**MOP10.2 – AT5g05480/MOP10_2, Arabidopsis thaliana**

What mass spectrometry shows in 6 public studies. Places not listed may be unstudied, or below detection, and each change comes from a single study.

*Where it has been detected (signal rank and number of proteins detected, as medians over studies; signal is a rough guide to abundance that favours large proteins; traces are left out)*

  seed: #780 of 4600 (2 studies, 760 to 790)
  mature pollen: #2300 of 3700 (1 study)
  seedling: #3800 of 6800 (1 study)
  whole plant: #7100 of 10000 (1 study)

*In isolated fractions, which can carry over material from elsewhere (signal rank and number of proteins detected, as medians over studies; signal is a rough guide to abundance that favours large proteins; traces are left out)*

  seed, polysomes: #1200 of 5300 (1 study)
  seed, monosomes: #1300 of 6300 (1 study)

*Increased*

  seeds of Arabidopsis thaliana Col-0; 72 h vs 48 h after imbibition: 3.4-fold (n=3)
  seeds of Arabidopsis thaliana accession Cvi-0 vs seeds of Arabidopsis thaliana accession Col-0; Cvi-0 vs Col-0, imbibed seeds, polysomal fraction: 2.4-fold (n=3)